**CTHT_0041970.2 Small ribosomal subunit protein eS24, Chaetomium thermophilum**

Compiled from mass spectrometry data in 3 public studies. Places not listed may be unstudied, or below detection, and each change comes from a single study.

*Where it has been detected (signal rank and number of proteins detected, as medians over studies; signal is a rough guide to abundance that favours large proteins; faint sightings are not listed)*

  cultured cells; rank 100 of 5000 (1 study)
  mycelium; rank 2100 of 3700 (1 study)

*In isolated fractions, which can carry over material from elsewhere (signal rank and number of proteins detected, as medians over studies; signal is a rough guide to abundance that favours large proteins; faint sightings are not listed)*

  cultured cells, high-molecular-weight SEC fractions; rank 57 of 3000 (1 study)